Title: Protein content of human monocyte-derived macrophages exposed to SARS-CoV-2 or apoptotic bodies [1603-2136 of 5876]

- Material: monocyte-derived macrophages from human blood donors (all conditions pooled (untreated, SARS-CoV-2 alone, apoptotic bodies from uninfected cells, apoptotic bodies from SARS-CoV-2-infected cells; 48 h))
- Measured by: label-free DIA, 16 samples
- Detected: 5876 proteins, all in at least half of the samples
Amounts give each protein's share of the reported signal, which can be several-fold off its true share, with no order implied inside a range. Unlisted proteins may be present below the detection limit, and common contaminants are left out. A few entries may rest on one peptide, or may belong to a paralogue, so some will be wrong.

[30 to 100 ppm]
- A1BG [P04217]
- AAAS [Q9NRG9]
- ABCC1 [P33527]
- ABCC5 [O15440]
- ABCD3 [P28288]
- ABCF1 [Q8NE71]
- ABCF3 [Q9NUQ8]
- ABHD16A [O95870]
- ACAD9 [Q9H845]
- ACOT2 [P49753]
- ACOX1 [Q15067]
- ADA2 [Q9NZK5]
- ADISSP [Q9GZN8]
- ADPRH [P54922]
- ADPRS [Q9NX46]
- AGA [P20933]
- AGFG1 [P52594]
- AGK [Q53H12]
- AGL [P35573]
- AGPAT2 [O15120]
- AIMP2 [Q13155]
- ALDH5A1 [P51649]
- ALDOC [P09972]
- ALG5 [Q9Y673]
- AMDHD2 [Q9Y303]
- AMPD3 [Q01432]
- ANKHD1 [Q8IWZ3]
- ANKRD44 [Q8N8A2]
- ANKRD7 [Q92527]
- AP1S1 [P61966]
- AP1S2 [P56377]
- AP3D1 [O14617]
- AP3M1 [Q9Y2T2]
- AP3S1 [Q92572]
- APBB1IP [Q7Z5R6]
- APLP2 [Q06481]
- APOO [Q9BUR5]
- ARF5 [P84085]
- ARFGAP2 [Q8N6H7]
- ARFGAP3 [Q9NP61]
- ARFGEF1 [Q9Y6D6]
- ARFIP1 [P53367]
- ARHGAP4 [P98171]
- ARHGAP45 [Q92619]
- ARHGEF11 [O15085]
- ARPC5L [Q9BPX5]
- ARPIN [Q7Z6K5]
- ATAD3A [Q9NVI7]
- ATG4B [Q9Y4P1]
- ATP13A3 [Q9H7F0]
- ATP5F1D [P30049]
- ATP5MK [Q96IX5]
- BCL2L13 [Q9BXK5]
- BPNT1 [O95861]
- BROX [Q5VW32]
- BTF3L4 [Q96K17]
- BTK [Q06187]
- BUB3 [O43684]
- C4BPA [P04003]
- CAD [P27708]
- CALCOCO1 [Q9P1Z2]
- CAPRIN1 [Q14444]
- CARS2 [Q9HA77]
- CCAR2 [Q8N163]
- CCDC88A [Q3V6T2]
- CCDC93 [Q567U6]
- CCZ1B [P86790]
- CD300LF [Q8TDQ1]
- CD37 [P11049]
- CD47 [Q08722]
- CD58 [P19256]
- CDC42BPB [Q9Y5S2]
- CDIPT [O14735]
- CDV3 [Q9UKY7]
- CERS2 [Q96G23]
- CFB [P00751]
- CFH [P08603]
- CHCHD3 [Q9NX63]
- CHMP1B [Q7LBR1]
- CHMP2A [O43633]
- CIAPIN1 [Q6FI81]
- CLASP2 [O75122]
- CLCC1 [Q96S66]
- CLCN7 [P51798]
- CLINT1 [Q14677]
- CLU [P10909]
- CMC1 [Q7Z7K0]
- CNPY3 [Q9BT09]
- COA7 [Q96BR5]
- COASY [Q13057]
- COMMD5 [Q9GZQ3]
- COMMD9 [Q9P000]
- COPS2 [P61201]
- COPS5 [Q92905]
- COPS7A [Q9UBW8]
- COPS8 [Q99627]
- COX7A2 [P14406]
- CPM [P14384]
- CPQ [Q9Y646]
- CPSF6 [Q16630]
- CRK [P46108]
- CRYBG1 [Q9Y4K1]
- CRYL1 [Q9Y2S2]
- CTNND1 [O60716]
- CTSA [P10619]
- CTTN [Q14247]
- CUL2 [Q13617]
- CWF19L1 [Q69YN2]
- CYP2B6 [P20813]
- CYP51A1 [Q16850]
- CYSTM1 [Q9H1C7]
- CYTH1 [Q15438]
- CYTH4 [Q9UIA0]
- DARS2 [Q6PI48]
- DAZAP1 [Q96EP5]
- DCTN4 [Q9UJW0]
- DDAH2 [O95865]
- DDRGK1 [Q96HY6]
- DDX1 [Q92499]
- DENND4B [O75064]
- DENR [O43583]
- DHRS1 [Q96LJ7]
- DIABLO [Q9NR28]
- DMXL1 [Q9Y485]
- DMXL2 [Q8TDJ6]
- DNAJA2 [O60884]
- DNAJB1 [P25685]
- DNAJC8 [O75937]
- DNPEP [Q9ULA0]
- DPYSL3 [Q14195]
- DR1 [Q01658]
- DRG1 [Q9Y295]
- DTYMK [P23919]
- DUSP23 [Q9BVJ7]
- EEA1 [Q15075]
- EEF1E1 [O43324]
- EFTUD2 [Q15029]
- EIF2A [Q9BY44]
- EIF4A2 [Q14240]
- ELOC [Q15369]
- EMC3 [Q9P0I2]
- EMC8 [O43402]
- EML2 [O95834]
- EPB41 [P11171]
- EPS15L1 [Q9UBC2]
- ERGIC1 [Q969X5]
- ESYT2 [A0FGR8]
- EXOC4 [Q96A65]
- F13A1 [P00488]
- FAM186B [Q8IYM0]
- FASTKD5 [Q7L8L6]
- FAU [P62861]
- FBL [P22087]
- FECH [P22830]
- FEN1 [P39748]
- FHOD1 [Q9Y613]
- FIG4 [Q92562]
- FIS1 [Q9Y3D6]
- FKBP5 [Q13451]
- FUOM [A2VDF0]
- FXR1 [P51114]
- G3BP1 [Q13283]
- GABARAPL2 [P60520]
- GAK [O14976]
- GFUS [Q13630]
- GHITM [Q9H3K2]
- GLG1 [Q92896]
- GMPPA [Q96IJ6]
- GNA11 [P29992]
- GNA14 [O95837]
- GOLIM4 [O00461]
- GOLT1B [Q9Y3E0]
- GORASP2 [Q9H8Y8]
- GPC4 [O75487]
- GPS1 [Q13098]
- GRK2 [P25098]
- GRPEL1 [Q9HAV7]
- GSDMD [P57764]
- GSPT2 [Q8IYD1]
- GYS1 [P13807]
- H1-5 [P16401]
- H2AZ1 [P0C0S5]
- H6PD [O95479]
- HAAO [P46952]
- HCFC1 [P51610]
- HECTD1 [Q9ULT8]
- HERC2 [O95714]
- HERC4 [Q5GLZ8]
- HGS [O14964]
- HIDE1 [A8MVS5]
- HIGD1A [Q9Y241]
- HMGCS1 [Q01581]
- HNRNPA3 [P51991]
- HNRNPF [P52597]
- HNRNPM [P52272]
- HOOK3 [Q86VS8]
- HPGDS [O60760]
- HPS6 [Q86YV9]
- HSD11B1 [P28845]
- HSP90AA2P [Q14568]
- IDI1 [Q13907]
- IFIT3 [O14879]
- IGBP1 [P78318]
- IKBKB [O14920]
- IKBKG [Q9Y6K9]
- IL4I1 [Q96RQ9]
- ILF2 [Q12905]
- INPP5D [Q92835]
- INPPL1 [O15357]
- IPO4 [Q8TEX9]
- IPO9 [Q96P70]
- IST1 [P53990]
- ITGA3 [P26006]
- ITGAV [P06756]
- ITPK1 [Q13572]
- ITSN1 [Q15811]
- IVD [P26440]
- IVNS1ABP [Q9Y6Y0]
- KCTD10 [Q9H3F6]
- KIF13B [Q9NQT8]
- KLC1 [Q07866]
- KMO [O15229]
- KPNA1 [P52294]
- KPNA6 [O60684]
- KTI12 [Q96EK9]
- KTN1 [Q86UP2]
- LACTB [P83111]
- LBR [Q14739]
- LHPP [Q9H008]
- LILRA6 [Q6PI73]
- LILRB3 [O75022]
- LIMS1 [P48059]
- LMBRD1 [Q9NUN5]
- LMF2 [Q9BU23]
- LNPK [Q9C0E8]
- LPCAT3 [Q6P1A2]
- LPP [Q93052]
- LUC7L2 [Q9Y383]
- LYPLA2 [O95372]
- MAIP1 [Q8WWC4]
- MAN1A1 [P33908]
- MAP1LC3B2 [A6NCE7]
- MAP1S [Q66K74]
- MAP2K3 [P46734]
- MAPKAPK3 [Q16644]
- MATK [P42679]
- MCCC2 [Q9HCC0]
- MCM7 [P33993]
- ME1 [P48163]
- MEMO1 [Q9Y316]
- MFSD1 [Q9H3U5]
- MGAT1 [P26572]
- MIEN1 [Q9BRT3]
- MOGS [Q13724]
- MOSPD2 [Q8NHP6]
- MREG [Q8N565]
- MRPL15 [Q9P015]
- MRPL20 [Q9BYC9]
- MRPL24 [Q96A35]
- MRPL28 [Q13084]
- MRPS35 [P82673]
- MSRA [Q9UJ68]
- MT-ATP6 [P00846]
- MTAP [Q13126]
- MTHFD2 [P13995]
- MTMR14 [Q8NCE2]
- MTX1 [Q13505]
- MVD [P53602]
- MX1 [P20591]
- MYADM [Q96S97]
- MYG1 [Q9HB07]
- NAA10 [P41227]
- NAAA [Q02083]
- NCF1 [P14598]
- NDRG1 [Q92597]
- NDRG3 [Q9UGV2]
- NDUFA8 [P51970]
- NDUFA9 [Q16795]
- NDUFAF3 [Q9BU61]
- NDUFB11 [Q9NX14]
- NDUFB5 [O43674]
- NDUFB6 [O95139]
- NDUFB8 [O95169]
- NDUFB9 [Q9Y6M9]
- NDUFC2 [O95298]
- NDUFS7 [O75251]
- NECAP1 [Q8NC96]
- NEDD8 [Q15843]
- NEU1 [Q99519]
- NHERF1 [O14745]
- NIF3L1 [Q9GZT8]
- NIPSNAP2 [O75323]
- NISCH [Q9Y2I1]
- NIT1 [Q86X76]
- NPLOC4 [Q8TAT6]
- NRBP1 [Q9UHY1]
- NRDC [O43847]
- NSDHL [Q15738]
- NT5C2 [P49902]
- NUDT21 [O43809]
- NUDT3 [O95989]
- NUDT5 [Q9UKK9]
- NUP133 [Q8WUM0]
- NUP210 [Q8TEM1]
- NUP93 [Q8N1F7]
- OSBP [P22059]
- OSGEP [Q9NPF4]
- OXCT1 [P55809]
- Immunoglobulin alpha-2 heavy chain (P0DOX2)
- P4HA1 [P13674]
- PABPC4 [Q13310]
- PAIP1 [Q9H074]
- PARP12 [Q9H0J9]
- PARP14 [Q460N5]
- PARP4 [Q9UKK3]
- PARP9 [Q8IXQ6]
- PATL1 [Q86TB9]
- PCCB [P05166]
- PCYOX1 [Q9UHG3]
- PDCD5 [O14737]
- PDLIM2 [Q96JY6]
- PEA15 [Q15121]
- PFAS [O15067]
- PFDN2 [Q9UHV9]
- PGK2 [P07205]
- PHGDH [O43175]
- PHKB [Q93100]
- PIEZO1 [Q92508]
- PIGK [Q92643]
- PIGS [Q96S52]
- PIK3C3 [Q8NEB9]
- PIK3CD [O00329]
- PIP4K2C [Q8TBX8]
- PITPNA [Q00169]
- PLA2G7 [Q13093]
- PLOD1 [Q02809]
- PLXNA1 [Q9UIW2]
- PLXNB2 [O15031]
- PMPCA [Q10713]
- PNKD [Q8N490]
- PNPO [Q9NVS9]
- PON1 [P27169]
- POTEJ [P0CG39]
- PPID [Q08752]
- PPM1A [P35813]
- PPM1B [O75688]
- PPM1F [P49593]
- PPP1CB [P62140]
- PPP2R2A [P63151]
- PPP2R5D [Q14738]
- PPP4C [P60510]
- PPP5C [P53041]
- PRKCA [P17252]
- PRSS3 [P35030]
- PRXL2A [Q9BRX8]
- PSD3 [Q9NYI0]
- PSEN1 [P49768]
- PSMB5 [P28074]
- PSMD9 [O00233]
- PSME3 [P61289]
- PSMF1 [Q92530]
- PSTPIP1 [O43586]
- PTBP3 [O95758]
- PTDSS1 [P48651]
- PTGR2 [Q8N8N7]
- PTK2B [Q14289]
- PTPN11 [Q06124]
- PYCR2 [Q96C36]
- Uncharacterized protein FLJ45252 (Q6ZSR9)
- QNG1 [Q5T6V5]
- RAB20 [Q9NX57]
- RAB35 [Q15286]
- RAB3GAP1 [Q15042]
- RAB3GAP2 [Q9H2M9]
- RAB4B [P61018]
- RAB5B [P61020]
- RALA [P11233]
- RANBP10 [Q6VN20]
- RANGAP1 [P46060]
- RAP1A [P62834]
- RAP1GDS1 [P52306]
- RAP2C [Q9Y3L5]
- RAPGEF1 [Q13905]
- RASSF2 [P50749]
- RBM12 [Q9NTZ6]
- RBM47 [A0AV96]
- RCC2 [Q9P258]
- REL [Q04864]
- RETSAT [Q6NUM9]
- RNMT [O43148]
- RPL15 [P61313]
- RPL21 [P46778]
- RPL28 [P46779]
- RPL34 [P49207]
- RPL7A [P62424]
- RPL9 [P32969]
- RPRD1B [Q9NQG5]
- RPS15 [P62841]
- RPS15A [P62244]
- RPS17 [P08708]
- RPS23 [P62266]
- RPS25 [P62851]
- RPS26 [P62854]
- RPS27L [Q71UM5]
- RPS6KA4 [O75676]
- RRAGC [Q9HB90]
- RTRAF [Q9Y224]
- RUVBL1 [Q9Y265]
- SARNP [P82979]
- SCAMP1 [O15126]
- SCARB1 [Q8WTV0]
- SCIN [Q9Y6U3]
- SCRIB [Q14160]
- SCYL1 [Q96KG9]
- SEC13 [P55735]
- SEC23IP [Q9Y6Y8]
- SEC24B [O95487]
- SEC24D [O94855]
- SEC62 [Q99442]
- SEC63 [Q9UGP8]
- SELENOF [O60613]
- SERPINA6 [P08185]
- SERPINB2 [P05120]
- SERPINB8 [P50452]
- SETD3 [Q86TU7]
- SF1 [Q15637]
- SF3A1 [Q15459]
- SF3A3 [Q12874]
- SF3B2 [Q13435]
- SGSH [P51688]
- SGTA [O43765]
- SH3GL1 [Q99961]
- SIGLEC7 [Q9Y286]
- SKIC2 [Q15477]
- SLC12A6 [Q9UHW9]
- SLC12A9 [Q9BXP2]
- SLC1A3 [P43003]
- SLC25A12 [O75746]
- SLC25A25 [Q6KCM7]
- SLC26A11 [Q86WA9]
- SLC27A4 [Q6P1M0]
- SLC31A1 [O15431]
- SLC4A2 [P04920]
- SLC5A3 [P53794]
- SMAP1 [Q8IYB5]
- SMAP2 [Q8WU79]
- SNRPA1 [P09661]
- SNRPB [P14678]
- SNRPD1 [P62314]
- SNRPGP15 [A8MWD9]
- SNX17 [Q15036]
- SNX9 [Q9Y5X1]
- SPCS1 [Q9Y6A9]
- SRP14 [P37108]
- SRP54 [P61011]
- SRP68 [Q9UHB9]
- SRPRA [P08240]
- SRRT [Q9BXP5]
- SRSF1 [Q07955]
- SSB [P05455]
- SSBP1 [Q04837]
- SSRP1 [Q08945]
- ST14 [Q9Y5Y6]
- STAM2 [O75886]
- STAT6 [P42226]
- STMN1 [P16949]
- STOML2 [Q9UJZ1]
- STUB1 [Q9UNE7]
- STXBP3 [O00186]
- SUPT16H [Q9Y5B9]
- SWAP70 [Q9UH65]
- SYNE1 [Q8NF91]
- SYNJ2BP [P57105]
- SYNRG [Q9UMZ2]
- SYVN1 [Q86TM6]
- TAOK3 [Q9H2K8]
- TBC1D22A [Q8WUA7]
- TBCB [Q99426]
- TEX2 [Q8IWB9]
- TFG [Q92734]
- TGFB1 [P01137]
- TIMM23 [O14925]
- TKFC [Q3LXA3]
- TMEM106B [Q9NUM4]
- TMEM127 [O75204]
- TMEM38B [Q9NVV0]
- TMEM64 [Q6YI46]
- TMX2 [Q9Y320]
- TOMM70 [O94826]
- TOR1A [O14656]
- TRAPPC4 [Q9Y296]
- TRIM21 [P19474]
- TRIO [O75962]
- TSFM [P43897]
- TUBAL3 [A6NHL2]
- TUBG1 [P23258]
- TUBGCP2 [Q9BSJ2]
- TWF1 [Q12792]
- U2AF1 [Q01081]
- U2AF2 [P26368]
- UBA2 [Q9UBT2]
- UBA7 [P41226]
- UBE2D1 [P51668]
- UBE2J1 [Q9Y385]
- UBE2L6 [O14933]
- UBE3A [Q05086]
- UBQLN4 [Q9NRR5]
- UBXN4 [Q92575]
- UCHL5 [Q9Y5K5]
- UGDH [O60701]
- UMPS [P11172]
- USP10 [Q14694]
- USP15 [Q9Y4E8]
- USP24 [Q9UPU5]
- USP8 [P40818]
- USP9X [Q93008]
- VAMP7 [P51809]
- VBP1 [P61758]
- VMP1 [Q96GC9]
- VPS11 [Q9H270]
- VPS18 [Q9P253]
- VPS33A [Q96AX1]
- VPS35L [Q7Z3J2]
- VPS36 [Q86VN1]
- VPS39 [Q96JC1]
- VPS51 [Q9UID3]
- VWA8 [A3KMH1]
- WASHC4 [Q2M389]
- WDR44 [Q5JSH3]
- WDR77 [Q9BQA1]
- WDR81 [Q562E7]
- XRN2 [Q9H0D6]
- ZNF622 [Q969S3]
- ZZEF1 [O43149]